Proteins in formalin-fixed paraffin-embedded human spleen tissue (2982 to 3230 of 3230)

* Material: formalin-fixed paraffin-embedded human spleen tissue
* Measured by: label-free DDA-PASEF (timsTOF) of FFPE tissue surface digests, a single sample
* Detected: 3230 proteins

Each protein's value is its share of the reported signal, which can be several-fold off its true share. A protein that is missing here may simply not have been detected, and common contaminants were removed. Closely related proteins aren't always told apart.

UBE4B (Ubiquitin conjugation factor E4 B): 4.9 ppm; CTNNA2 (Catenin alpha-2): 4.9 ppm; ATP6V0A1 (V-type proton ATPase 116 kDa subunit a 1): 4.9 ppm; LSR (Lipolysis-stimulated lipoprotein receptor): 4.9 ppm; DCLK1 (Serine/threonine-protein kinase DCLK1): 4.9 ppm; PRUNE1 (Exopolyphosphatase PRUNE1): 4.8 ppm; SIPA1L1 (Signal-induced proliferation-associated 1-like protein 1): 4.8 ppm; SIGLEC10 (Sialic acid-binding Ig-like lectin 10): 4.8 ppm; SYNGR2 (Synaptogyrin-2): 4.8 ppm; NHSL2 (NHS-like protein 2): 4.8 ppm; PEAK1 (Inactive tyrosine-protein kinase PEAK1): 4.8 ppm; NIF3L1 (NIF3-like protein 1): 4.8 ppm; HSD17B12 (Very-long-chain 3-oxoacyl-CoA reductase): 4.8 ppm; NFIB (Nuclear factor 1 B-type): 4.8 ppm; JPH2 (Junctophilin-2): 4.8 ppm; DHRS2 (Dehydrogenase/reductase SDR family member 2, mitochondrial): 4.8 ppm; BZW1 (eIF5-mimic protein 2): 4.7 ppm; ADGRE2 (Adhesion G protein-coupled receptor E2): 4.7 ppm.
IGLV1-44 (Immunoglobulin lambda variable 1-44): 4.7 ppm; DNTTIP1 (Deoxynucleotidyltransferase terminal-interacting protein 1): 4.7 ppm; WNK4 (Serine/threonine-protein kinase WNK4): 4.7 ppm; IQSEC1 (IQ motif and SEC7 domain-containing protein 1): 4.7 ppm; TMEM256 (Transmembrane protein 256): 4.6 ppm; GPD1L (Glycerol-3-phosphate dehydrogenase 1-like protein): 4.6 ppm; GZMB (Granzyme B): 4.6 ppm; SLC4A1AP (Kanadaptin): 4.6 ppm; NOP53 (Ribosome biogenesis protein NOP53): 4.6 ppm; PSD4 (PH and SEC7 domain-containing protein 4): 4.6 ppm; NCOA2 (Nuclear receptor coactivator 2): 4.5 ppm; ATM (Serine-protein kinase ATM): 4.5 ppm; MBP (Myelin basic protein): 4.5 ppm; METAP1 (Methionine aminopeptidase 1): 4.5 ppm; SMARCD1 (SWI/SNF-related matrix-associated actin-dependent regulator of chromatin subfamily D member 1): 4.4 ppm; CZIB (CXXC motif containing zinc binding protein): 4.4 ppm; CEBPB (CCAAT/enhancer-binding protein beta): 4.4 ppm; PYHIN1 (Pyrin and HIN domain-containing protein 1): 4.4 ppm.
COX6C (Cytochrome c oxidase subunit 6C): 4.4 ppm; SNRPN (Small nuclear ribonucleoprotein-associated protein N): 4.3 ppm; ZMYM4 (Zinc finger MYM-type protein 4): 4.3 ppm; COL15A1 (Collagen alpha-1(XV) chain): 4.3 ppm; STK25 (Serine/threonine-protein kinase 25): 4.3 ppm; PSMG1 (Proteasome assembly chaperone 1): 4.3 ppm; ACOT1 (Acyl-coenzyme A thioesterase 1): 4.3 ppm; GSPT1 (Eukaryotic peptide chain release factor GTP-binding subunit ERF3A): 4.3 ppm; ACOT2 (Acyl-coenzyme A thioesterase 2, mitochondrial): 4.3 ppm; TRAPPC8 (Trafficking protein particle complex subunit 8): 4.3 ppm; SSR1 (Translocon-associated protein subunit alpha): 4.3 ppm; ALOX12 (Polyunsaturated fatty acid lipoxygenase ALOX12): 4.3 ppm; PPIF (Peptidyl-prolyl cis-trans isomerase F, mitochondrial): 4.2 ppm; TCIRG1 (V-type proton ATPase 116 kDa subunit a 3): 4.2 ppm; NAA15 (N-alpha-acetyltransferase 15, NatA auxiliary subunit): 4.2 ppm; BCAS3 (BCAS3 microtubule associated cell migration factor): 4.2 ppm; PXDN (Peroxidasin homolog): 4.1 ppm; MAP4K2 (Mitogen-activated protein kinase kinase kinase kinase 2): 4.1 ppm.
SYAP1 (Synapse-associated protein 1): 4.1 ppm; ACTN3 (Alpha-actinin-3): 4.1 ppm; SLC27A4 (Long-chain fatty acid transport protein 4): 4.1 ppm; MICAL1 ([F-actin]-monooxygenase MICAL1): 4 ppm; COX5A (Cytochrome c oxidase subunit 5A, mitochondrial): 4 ppm; POM121C (Nuclear envelope pore membrane protein POM 121C): 4 ppm; EXOC5 (Exocyst complex component 5): 4 ppm; VWA1 (von Willebrand factor A domain-containing protein 1): 4 ppm; SEC62 (Translocation protein SEC62): 4 ppm; LRPPRC (Leucine-rich PPR motif-containing protein, mitochondrial): 4 ppm; ECI2 (Enoyl-CoA delta isomerase 2): 4 ppm; STAT6 (Signal transducer and activator of transcription 6): 4 ppm; AK9 (Adenylate kinase 9): 3.9 ppm; NDUFV1 (NADH dehydrogenase [ubiquinone] flavoprotein 1, mitochondrial): 3.9 ppm; FMR1 (Fragile X messenger ribonucleoprotein 1): 3.9 ppm; YTHDF1 (YTH domain-containing family protein 1): 3.9 ppm; TBC1D9B (TBC1 domain family member 9B): 3.9 ppm; RSBN1L (Lysine-specific demethylase RSBN1L): 3.9 ppm.
TMOD1 (Tropomodulin-1): 3.9 ppm; SLC25A4 (ADP/ATP translocase 1): 3.9 ppm; DENND1C (DENN domain-containing protein 1C): 3.9 ppm; MAPRE3 (Microtubule-associated protein RP/EB family member 3): 3.9 ppm; SP4 (Transcription factor Sp4): 3.8 ppm; TMEM119 (Transmembrane protein 119): 3.8 ppm; BPGM (Bisphosphoglycerate mutase): 3.8 ppm; ANKHD1 (Ankyrin repeat and KH domain-containing protein 1): 3.8 ppm; GBE1 (1,4-alpha-glucan-branching enzyme): 3.7 ppm; HMGXB4 (HMG domain-containing protein 4): 3.7 ppm; SYNE2 (Nesprin-2): 3.7 ppm; CFH (Complement factor H): 3.7 ppm; CTSC (Dipeptidyl peptidase 1): 3.7 ppm; BAG5 (BAG family molecular chaperone regulator 5): 3.7 ppm; PHLDB2 (Pleckstrin homology-like domain family B member 2): 3.7 ppm; RPS6KA4 (Ribosomal protein S6 kinase alpha-4): 3.7 ppm; CD22 (B-cell receptor CD22): 3.7 ppm; TBC1D1 (TBC1 domain family member 1): 3.6 ppm.
ARAF (Serine/threonine-protein kinase A-Raf): 3.6 ppm; PPIP5K2 (Inositol hexakisphosphate and diphosphoinositol-pentakisphosphate kinase 2): 3.6 ppm; MYL6B (Myosin light chain 6B): 3.6 ppm; TBC1D2B (TBC1 domain family member 2B): 3.6 ppm; YEATS2 (YEATS domain-containing protein 2): 3.6 ppm; CTTNBP2NL (CTTNBP2 N-terminal-like protein): 3.6 ppm; TP53I3 (Quinone oxidoreductase PIG3): 3.6 ppm; GGACT (Gamma-glutamylaminecyclotransferase): 3.5 ppm; PEX14 (Peroxisomal membrane protein PEX14): 3.5 ppm; TOM1L2 (TOM1-like protein 2): 3.5 ppm; NCKAP1 (Nck-associated protein 1): 3.5 ppm; SP140 (Nuclear body protein SP140): 3.5 ppm; UTP14C (U3 small nucleolar RNA-associated protein 14 homolog C): 3.5 ppm; CPM (Carboxypeptidase M): 3.4 ppm; RBP4 (Retinol-binding protein 4): 3.4 ppm; RAPGEF1 (Rap guanine nucleotide exchange factor 1): 3.4 ppm; C1R (Complement C1r subcomponent): 3.4 ppm; CDK5RAP3 (CDK5 regulatory subunit-associated protein 3): 3.4 ppm.
TPMT (Thiopurine S-methyltransferase): 3.4 ppm; DNAJC10 (DnaJ homolog subfamily C member 10): 3.4 ppm; KLF3 (Krueppel-like factor 3): 3.4 ppm; PACSIN1 (Protein kinase C and casein kinase substrate in neurons protein 1): 3.4 ppm; SENP3 (Sentrin-specific protease 3): 3.4 ppm; RING1 (E3 ubiquitin-protein ligase RING1): 3.4 ppm; ENPP1 (Ectonucleotide pyrophosphatase/phosphodiesterase family member 1): 3.4 ppm; PSMB3 (Proteasome subunit beta type-3): 3.4 ppm; ATXN1 (Ataxin-1): 3.3 ppm; MAP1B (Microtubule-associated protein 1B): 3.3 ppm; PSMA4 (Proteasome subunit alpha type-4): 3.3 ppm; SPTBN4 (Spectrin beta chain, non-erythrocytic 4): 3.3 ppm; UGDH (UDP-glucose 6-dehydrogenase): 3.3 ppm; SYF2 (Pre-mRNA-splicing factor SYF2): 3.3 ppm; DDX31 (ATP-dependent DNA helicase DDX31): 3.2 ppm; FKBP9 (Peptidyl-prolyl cis-trans isomerase FKBP9): 3.2 ppm; PATL1 (Protein PAT1 homolog 1): 3.2 ppm; CCT6B (T-complex protein 1 subunit zeta-2): 3.2 ppm.
PRKAA2 (5'-AMP-activated protein kinase catalytic subunit alpha-2): 3.2 ppm; DENND4B (DENN domain-containing protein 4B): 3.2 ppm; IGFBP3 (Insulin-like growth factor-binding protein 3): 3.2 ppm; MAOB (Amine oxidase [flavin-containing] B): 3.2 ppm; SPEN (Msx2-interacting protein): 3.2 ppm; MYH13 (Myosin-13): 3.2 ppm; PDE5A (cGMP-specific 3',5'-cyclic phosphodiesterase): 3.1 ppm; SULT1A2 (Sulfotransferase 1A2): 3.1 ppm; ATAD3A (ATPase family AAA domain-containing protein 3A): 3 ppm; EIF2B3 (Translation initiation factor eIF2B subunit gamma): 3 ppm; ABLIM1 (Actin-binding LIM protein 1): 3 ppm; SBNO1 (Protein strawberry notch homolog 1): 3 ppm; CYB5R1 (NADH-cytochrome b5 reductase 1): 3 ppm; PRRC2B (Protein PRRC2B): 3 ppm; TRIP11 (Thyroid receptor-interacting protein 11): 3 ppm; HSD17B6 (17-beta-hydroxysteroid dehydrogenase type 6): 3 ppm; GMPS (GMP synthase [glutamine-hydrolyzing]): 2.9 ppm; RABAC1 (Prenylated Rab acceptor protein 1): 2.9 ppm.
HSP90AB4P (Putative heat shock protein HSP 90-beta 4): 2.9 ppm; CDK4 (Cyclin-dependent kinase 4): 2.9 ppm; WDR13 (WD repeat-containing protein 13): 2.9 ppm; DDX52 (Probable ATP-dependent RNA helicase DDX52): 2.8 ppm; CBX1 (Chromobox protein homolog 1): 2.8 ppm; TBC1D4 (TBC1 domain family member 4): 2.8 ppm; STK26 (Serine/threonine-protein kinase 26): 2.8 ppm; POLR2H (DNA-directed RNA polymerases I, II, and III subunit RPABC3): 2.8 ppm; UHRF2 (E3 ubiquitin-protein ligase UHRF2): 2.8 ppm; FILIP1L (Filamin A-interacting protein 1-like): 2.8 ppm; HYI (Putative hydroxypyruvate isomerase): 2.7 ppm; BCL11A (BCL11 transcription factor A): 2.7 ppm; TAGLN3 (Transgelin-3): 2.7 ppm; USE1 (Vesicle transport protein USE1): 2.7 ppm; C2CD5 (C2 domain-containing protein 5): 2.7 ppm; SLC12A2 (Solute carrier family 12 member 2): 2.7 ppm; COPS5 (COP9 signalosome complex subunit 5): 2.6 ppm; NRF1 (Nuclear respiratory factor 1): 2.6 ppm.
PARP14 (Protein mono-ADP-ribosyltransferase PARP14): 2.5 ppm; GNA11 (Guanine nucleotide-binding protein subunit alpha-11): 2.5 ppm; SPCS1 (Signal peptidase complex subunit 1): 2.5 ppm; CNTN1 (Contactin-1): 2.5 ppm; RGN (Regucalcin): 2.5 ppm; CYB5B (Cytochrome b5 type B): 2.4 ppm; SNF8 (Vacuolar-sorting protein SNF8): 2.4 ppm; MINDY1 (Ubiquitin carboxyl-terminal hydrolase MINDY-1): 2.3 ppm; ITPR1 (Inositol 1,4,5-trisphosphate-gated calcium channel ITPR1): 2.3 ppm; RAB9A (Ras-related protein Rab-9A): 2.3 ppm; NID2 (Nidogen-2): 2.3 ppm; BAZ2A (Bromodomain adjacent to zinc finger domain protein 2A): 2.3 ppm; RIPOR1 (Rho family-interacting cell polarization regulator 1): 2.3 ppm; CAMP (Cathelicidin antimicrobial peptide): 2.2 ppm; CLEC3B (Tetranectin): 2.2 ppm; MFAP4 (Microfibril-associated glycoprotein 4): 2.2 ppm; PES1 (Pescadillo homolog): 2.2 ppm; SEC61A2 (Protein transport protein Sec61 subunit alpha isoform 2): 2.2 ppm.
NSD3 (Histone-lysine N-methyltransferase NSD3): 2.2 ppm; WDR74 (WD repeat-containing protein 74): 2.1 ppm; PROS1 (Vitamin K-dependent protein S): 2.1 ppm; VPS51 (Vacuolar protein sorting-associated protein 51 homolog): 2 ppm; MAST3 (Microtubule-associated serine/threonine-protein kinase 3): 2 ppm; ANKRD17 (Ankyrin repeat domain-containing protein 17): 2 ppm; BAZ1A (Bromodomain adjacent to zinc finger domain protein 1A): 2 ppm; ZNF787 (Zinc finger protein 787): 1.9 ppm; RNF2 (E3 ubiquitin-protein ligase RING2): 1.9 ppm; GGA1 (ADP-ribosylation factor-binding protein GGA1): 1.9 ppm; CFHR1 (Complement factor H-related protein 1): 1.9 ppm; SCAF8 (SR-related and CTD-associated factor 8): 1.8 ppm; NCOA1 (Nuclear receptor coactivator 1): 1.8 ppm; ATP12A (Potassium-transporting ATPase alpha chain 2): 1.7 ppm; ZNF318 (Zinc finger protein 318): 1.7 ppm; USP11 (Ubiquitin carboxyl-terminal hydrolase 11): 1.7 ppm; TMED2 (Transmembrane emp24 domain-containing protein 2): 1.7 ppm; BTK (Tyrosine-protein kinase BTK): 1.7 ppm.
TIPRL (TIP41-like protein): 1.7 ppm; COG1 (Conserved oligomeric Golgi complex subunit 1): 1.6 ppm; ALDH1A2 (Retinal dehydrogenase 2): 1.6 ppm; FKBP11 (Peptidyl-prolyl cis-trans isomerase FKBP11): 1.6 ppm; C6 (Complement component C6): 1.6 ppm; FYN (Tyrosine-protein kinase Fyn): 1.6 ppm; STRBP (Spermatid perinuclear RNA-binding protein): 1.6 ppm; PGK2 (Phosphoglycerate kinase 2): 1.6 ppm; UNC79 (Protein unc-79 homolog): 1.6 ppm; SEC23B (Protein transport protein Sec23B): 1.6 ppm; APOL1 (Apolipoprotein L1): 1.6 ppm; CPSF1 (Cleavage and polyadenylation specificity factor subunit 1): 1.5 ppm; NOL9 (Polynucleotide 5'-hydroxyl-kinase NOL9): 1.5 ppm; ACTN2 (Alpha-actinin-2): 1.5 ppm; GRK3 (G protein-coupled receptor kinase 3): 1.5 ppm; NUCB2 (Nucleobindin-2): 1.5 ppm; DTNA (Dystrobrevin alpha): 1.4 ppm; SRGAP2C (SLIT-ROBO Rho GTPase-activating protein 2C): 1.3 ppm.
SRGAP2B (SLIT-ROBO Rho GTPase-activating protein 2B): 1.3 ppm; SRGAP2 (SLIT-ROBO Rho GTPase-activating protein 2): 1.3 ppm; HNRNPCL2 (Heterogeneous nuclear ribonucleoprotein C-like 2): 1.3 ppm; ANG (Angiogenin): 1.3 ppm; CALHM6 (Calcium homeostasis modulator protein 6): 1.3 ppm; LGALS3BP (Galectin-3-binding protein): 1.3 ppm; MAN2A1 (Alpha-mannosidase 2): 1.3 ppm; NFIX (Nuclear factor 1 X-type): 1.2 ppm; DCAF13 (DDB1- and CUL4-associated factor 13): 1.2 ppm; ITGA5 (Integrin alpha-5): 1.2 ppm; RREB1 (Ras-responsive element-binding protein 1): 1.2 ppm; ABI2 (Abl interactor 2): 1.1 ppm; ZNF185 (Zinc finger protein 185): 1.1 ppm; STK3 (Serine/threonine-protein kinase 3): 1 ppm; TACC3 (Transforming acidic coiled-coil-containing protein 3): 1 ppm; MAP3K2 (Mitogen-activated protein kinase kinase kinase 2): 1 ppm; POM121 (Nuclear envelope pore membrane protein POM 121): 0.96 ppm; CAMSAP2 (Calmodulin-regulated spectrin-associated protein 2): 0.94 ppm.
MAGT1 (Dolichyl-diphosphooligosaccharide--protein glycosyltransferase subunit MAGT1): 0.94 ppm; CD48 (CD48 antigen): 0.92 ppm; PITRM1 (Presequence protease, mitochondrial): 0.86 ppm; CAMK2A (Calcium/calmodulin-dependent protein kinase type II subunit alpha): 0.85 ppm; VAMP7 (Vesicle-associated membrane protein 7): 0.83 ppm; SLMAP (Sarcolemmal membrane-associated protein): 0.82 ppm; PPFIBP2 (Liprin-beta-2): 0.79 ppm; NRDE2 (Nuclear exosome regulator NRDE2): 0.74 ppm; BTD (Biotinidase): 0.58 ppm; MDP1 (Magnesium-dependent phosphatase 1): 0.56 ppm; NLN (Neurolysin, mitochondrial): 0.52 ppm; SAR1A (Small COPII coat GTPase SAR1A): 0.52 ppm; EMSY (BRCA2-interacting transcriptional repressor EMSY): 0.47 ppm; PARD3B (Partitioning defective 3 homolog B): 0.38 ppm; EP300 (Histone acetyltransferase p300): 0.14 ppm.